Title: Proximity partners of Rab11a in human A2780 ovarian cancer cells by BioID

Rab11a is a small GTPase that marks perinuclear recycling endosomes and drives the slow route that returns internalised receptors to the cell surface. Human A2780 ovarian cancer cells stably expressed Rab11a fused to the promiscuous biotin ligase BirA* at low, near-endogenous levels. Proteins biotinylated in its vicinity were captured on streptavidin and compared with those labelled by BirA* alone, which spreads through the cytoplasm.

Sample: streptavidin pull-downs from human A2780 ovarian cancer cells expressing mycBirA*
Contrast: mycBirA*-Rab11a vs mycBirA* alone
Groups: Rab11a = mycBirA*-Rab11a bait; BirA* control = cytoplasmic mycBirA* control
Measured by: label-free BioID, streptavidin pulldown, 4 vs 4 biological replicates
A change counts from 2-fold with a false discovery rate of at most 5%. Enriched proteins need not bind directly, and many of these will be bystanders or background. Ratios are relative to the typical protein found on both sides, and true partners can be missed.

Of 566 proteins compared, 124 were enriched.

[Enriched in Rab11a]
RAB11A/RAB11B (Ras-related protein Rab-11A) [P62491] [5600-fold, 4/4 agree, q=5e-05]
RAB11FIP5 (Rab11 family-interacting protein 5) [Q9BXF6] [130-fold, 4/4 agree, q=5e-06]
IGF2R (Cation-independent mannose-6-phosphate receptor) [P11717] [49-fold, 4/4 agree, q=5e-06]
SLC3A2 (Amino acid transporter heavy chain SLC3A2) [P08195] [28-fold, 4/4 agree, q=3e-06]
CTNND1 (Catenin delta-1) [O60716] [11-fold, 4/4 agree, q=9e-06]
RAI14 (Ankycorbin) [Q9P0K7] [11-fold, 4/4 agree, q=1e-05]
EGFR (Epidermal growth factor receptor) [P00533] [11-fold, 4/4 agree, q=3e-06]
SNX1 (Sorting nexin-1) [Q13596] [11-fold, 4/4 agree, q=4e-05]
TPD52L2 (Tumor protein D54) [O43399] [8.7-fold, 4/4 agree, q=5e-05]
WDR44 (WD repeat-containing protein 44) [Q5JSH3] [7.7-fold, 4/4 agree, q=6e-05]
DSG2 (Desmoglein-2) [Q14126] [7.1-fold, 4/4 agree, q=2e-05]
GORASP2 (Golgi reassembly-stacking protein 2) [Q9H8Y8] [6.2-fold, 4/4 agree, q=0.0001]
CLINT1 (Clathrin interactor 1) [Q14677] [6-fold, 4/4 agree, q=3e-05]
FAM91A1 (Protein FAM91A1) [Q658Y4] [5.8-fold, 4/4 agree, q=3e-05]
ESYT1 (Extended synaptotagmin-1) [Q9BSJ8] [5.5-fold, 4/4 agree, q=0.0004]
SNX6 (Sorting nexin-6) [Q9UNH7] [5.5-fold, 4/4 agree, q=0.0001]
NIBAN2 (Protein Niban 2) [Q96TA1] [5.3-fold, 4/4 agree, q=9e-06]
SNX2 (Sorting nexin-2) [O60749] [5.3-fold, 4/4 agree, q=0.0004]
EPHA2 (Ephrin type-A receptor 2) [P29317] [4.8-fold, 4/4 agree, q=5e-05]
ZC3HAV1 (Zinc finger CCCH-type antiviral protein 1) [Q7Z2W4] [4.7-fold, 4/4 agree, q=0.0001]
MAVS (Mitochondrial antiviral-signaling protein) [Q7Z434] [4.6-fold, 4/4 agree, q=0.001]
DLG1 (Disks large homolog 1) [Q12959] [3.8-fold, 4/4 agree, q=0.0002]
LYPLA2 (Acyl-protein thioesterase 2) [O95372] [3.2-fold, 4/4 agree, q=0.0007]
TRIP11 (Thyroid receptor-interacting protein 11) [Q15643] [3.1-fold, 4/4 agree, q=0.001]
TMPO (Lamina-associated polypeptide 2, isoform alpha) [P42166] [3-fold, 4/4 agree, q=0.0005]
MTDH (Protein LYRIC) [Q86UE4] [2.9-fold, 4/4 agree, q=0.0009]
RTN4 (Reticulon-4) [Q9NQC3] [2.8-fold, 4/4 agree, q=0.0005]
KLC1 (Kinesin light chain 1) [Q07866] [2.6-fold, 4/4 agree, q=0.004]
TAGLN2 (Transgelin-2) [P37802] [2.5-fold, 4/4 agree, q=0.001]
PPFIBP1 (Liprin-beta-1) [Q86W92] [2.5-fold, 4/4 agree, q=0.009]
SCRIB (Protein scribble homolog) [Q14160] [2.4-fold, 4/4 agree, q=0.003]
ARFGAP1 (ADP-ribosylation factor GTPase-activating protein 1) [Q8N6T3] [2.4-fold, 4/4 agree, q=0.0005]
SUGT1 (Protein SGT1 homolog) [Q9Y2Z0] [2.4-fold, 4/4 agree, q=0.01]
EFHD2 (EF-hand domain-containing protein D2) [Q96C19] [2.4-fold, 4/4 agree, q=0.0006]
SDCBP (Syntenin-1) [O00560] [2.3-fold, 4/4 agree, q=0.001]
AGFG1 (Arf-GAP domain and FG repeat-containing protein 1) [P52594] [2.3-fold, 4/4 agree, q=0.001]
AKAP12 (A-kinase anchor protein 12) [Q02952] [2.2-fold, 4/4 agree, q=0.003]
KANK2 (KN motif and ankyrin repeat domain-containing protein 2) [Q63ZY3] [2.2-fold, 4/4 agree, q=0.007]
DNM1L (Dynamin-1-like protein) [O00429] [2.1-fold, 4/4 agree, q=0.001]
RAB7A (Ras-related protein Rab-7a) [P51149] [2.1-fold, 4/4 agree, q=0.02]
ARPIN (Arpin) [Q7Z6K5] [2.1-fold, 3/3 agree, q=0.005]
CNN2 (Calponin-2) [Q99439] [2.1-fold, 3/3 agree, q=0.009]
NCK1 (SH2/SH3 adapter protein NCK1) [P16333] [2.1-fold, 4/4 agree, q=0.002]
ANXA2/ANXA2P2 (Annexin A2) [P07355] [2.1-fold, 4/4 agree, q=0.002]
ERBIN (Erbin) [Q96RT1] [2-fold, 4/4 agree, q=0.004]
EPB41 (Protein 4.1) [P11171] [2-fold, 4/4 agree, q=0.02]

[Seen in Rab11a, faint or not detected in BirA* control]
ARHGAP1 (Rho GTPase-activating protein 1) [Q07960] [4/4 replicates]
CD44 (CD44 antigen) [P16070] [4/4 replicates]
PODXL (Podocalyxin) [O00592] [4/4 replicates]
ITGB5 (Integrin beta-5) [P18084] [4/4 replicates]
SNAP23 (Synaptosomal-associated protein 23) [O00161] [4/4 replicates]
RABGAP1 (Rab GTPase-activating protein 1) [Q9Y3P9] [4/4 replicates]
VAMP3 (Vesicle-associated membrane protein 3) [Q15836] [4/4 replicates]
CHML (Rab proteins geranylgeranyltransferase component A 2) [P26374] [4/4 replicates]
TBC1D2B (TBC1 domain family member 2B) [Q9UPU7] [4/4 replicates]
ARFIP1 (Arfaptin-1) [P53367] [4/4 replicates]
RABEP1 (Rab GTPase-binding effector protein 1) [Q15276] [4/4 replicates]
LRP8 (Low-density lipoprotein receptor-related protein 8) [Q14114] [4/4 replicates]
PTPRJ (Receptor-type tyrosine-protein phosphatase eta) [Q12913] [4/4 replicates]
APBB2 (Amyloid beta precursor protein binding family B member 2) [Q92870] [4/4 replicates]
SCYL2 (SCY1-like protein 2) [Q6P3W7] [4/4 replicates]
FMNL1 (Formin-like protein 1) [O95466] [4/4 replicates]
EXOC3 (Exocyst complex component 3) [O60645] [4/4 replicates]
PTPN1 (Tyrosine-protein phosphatase non-receptor type 1) [P18031] [4/4 replicates]
KIRREL1 (Kin of IRRE-like protein 1) [Q96J84] [4/4 replicates]
VPS8 (Vacuolar protein sorting-associated protein 8 homolog) [Q8N3P4] [4/4 replicates]
SEMA4C (Semaphorin-4C) [Q9C0C4] [4/4 replicates]
STX7 (Syntaxin-7) [O15400] [4/4 replicates]
PI4KB (Phosphatidylinositol 4-kinase beta) [Q9UBF8] [4/4 replicates]
PGRMC2 (Membrane-associated progesterone receptor component 2) [O15173] [4/4 replicates]
SNAP29 (Synaptosomal-associated protein 29) [O95721] [4/4 replicates]
GOLGA5 (Golgin subfamily A member 5) [Q8TBA6] [4/4 replicates]
DCBLD2 (Discoidin, CUB and LCCL domain-containing protein 2) [Q96PD2] [4/4 replicates]
AFTPH (Aftiphilin) [Q6ULP2] [4/4 replicates]
CEMIP2 (Cell surface hyaluronidase CEMIP2) [Q9UHN6] [4/4 replicates]
PPP1R37 (Protein phosphatase 1 regulatory subunit 37) [O75864] [4/4 replicates]
NUMB (Protein numb homolog) [P49757] [4/4 replicates]
STEAP3 (Metalloreductase STEAP3) [Q658P3] [4/4 replicates]
ARL13B (ADP-ribosylation factor-like protein 13B) [Q3SXY8] [4/4 replicates]
SCAMP1 (Secretory carrier-associated membrane protein 1) [O15126] [4/4 replicates]
PLEKHO2 (Pleckstrin homology domain-containing family O member 2) [Q8TD55] [4/4 replicates]
NHERF1 (Na(+)/H(+) exchange regulatory cofactor NHE-RF1) [O14745] [4/4 replicates]
CRACR2A (EF-hand calcium-binding domain-containing protein 4B) [Q9BSW2] [4/4 replicates]
AKAP10 (A-kinase anchor protein 10, mitochondrial) [O43572] [4/4 replicates]
MCAM (Cell surface glycoprotein MUC18) [P43121] [4/4 replicates]
RAB11FIP2 (Rab11 family-interacting protein 2) [Q7L804] [4/4 replicates]
BLTP3B (Bridge-like lipid transfer protein family member 3B) [A0JNW5] [4/4 replicates]
NECTIN3 (Nectin-3) [Q9NQS3] [4/4 replicates]
RELCH (RAB11-binding protein RELCH) [Q9P260] [4/4 replicates]
IL6ST (Interleukin-6 receptor subunit beta) [P40189] [4/4 replicates]
STX12 (Syntaxin-12) [Q86Y82] [4/4 replicates]
GPR176 (G-protein coupled receptor 176) [Q14439] [4/4 replicates]
SYNRG (Synergin gamma) [Q9UMZ2] [4/4 replicates]
ARFGEF1 (Brefeldin A-inhibited guanine nucleotide-exchange protein 1) [Q9Y6D6] [4/4 replicates]
SPRY4 (Protein sprouty homolog 4) [Q9C004] [4/4 replicates]
MME (Neprilysin) [P08473] [4/4 replicates]
SWAP70 (Switch-associated protein 70) [Q9UH65] [4/4 replicates]
HEG1 (Protein HEG homolog 1) [Q9ULI3] [4/4 replicates]
PEAR1 (Platelet endothelial aggregation receptor 1) [Q5VY43] [4/4 replicates]
STX5 (Syntaxin-5) [Q13190] [4/4 replicates]
GRIPAP1 (GRIP1-associated protein 1) [Q4V328] [4/4 replicates]
EXOC4 (Exocyst complex component 4) [Q96A65] [4/4 replicates]
NECTIN2 (Nectin-2) [Q92692] [4/4 replicates]
ACBD3 (Golgi resident protein GCP60) [Q9H3P7] [4/4 replicates]
SLC6A15 (Sodium-dependent neutral amino acid transporter B(0)AT2) [Q9H2J7] [4/4 replicates]
RUFY1 (RUN and FYVE domain-containing protein 1) [Q96T51] [4/4 replicates]
EMD (Emerin) [P50402] [4/4 replicates]
CDKAL1 (Threonylcarbamoyladenosine tRNA methylthiotransferase) [Q5VV42] [4/4 replicates]
ILDR2 (Immunoglobulin-like domain-containing receptor 2) [Q71H61] [4/4 replicates]
SLC1A5 (Neutral amino acid transporter B(0)) [Q15758] [4/4 replicates]
SCHIP1/IQCJ-SCHIP1 (Schwannomin-interacting protein 1) [P0DPB3] [4/4 replicates]
EHD4 (EH domain-containing protein 4) [Q9H223] [4/4 replicates]
VAPB (Vesicle-associated membrane protein-associated protein B/C) [O95292] [4/4 replicates]
DSC2 (Desmocollin-2) [Q02487] [4/4 replicates]
GPRIN1 (G protein-regulated inducer of neurite outgrowth 1) [Q7Z2K8] [4/4 replicates]
NHERF2 (Na(+)/H(+) exchange regulatory cofactor NHE-RF2) [Q15599] [4/4 replicates]
EXOC5 (Exocyst complex component 5) [O00471] [4/4 replicates]
UBXN4 (UBX domain-containing protein 4) [Q92575] [4/4 replicates]
ANTXR2 (Anthrax toxin receptor 2) [P58335] [4/4 replicates]
PLCB4 (1-phosphatidylinositol 4,5-bisphosphate phosphodiesterase beta-4) [Q15147] [4/4 replicates]
RABL6 (Rab-like protein 6) [Q3YEC7] [4/4 replicates]
ARHGDIB (Rho GDP-dissociation inhibitor 2) [P52566] [4/4 replicates]
ARFGAP3 (ADP-ribosylation factor GTPase-activating protein 3) [Q9NP61] [4/4 replicates]
ADAM9 (Disintegrin and metalloproteinase domain-containing protein 9) [Q13443] [4/4 replicates]

The bait tops the list as expected, followed by the known Rab11 effector RAB11FIP5; another known effector, WDR44, is also enriched. Sorting nexins SNX1, SNX2 and SNX6 of the ESCPE-1 retrieval complex are enriched, as are recycling cargoes such as IGF2R, EGFR, CD44 and integrin beta-5. Proximity labelling records neighbours within a few nanometres over hours, so enriched proteins need not bind Rab11a directly, and many are shared with other endosomal Rabs.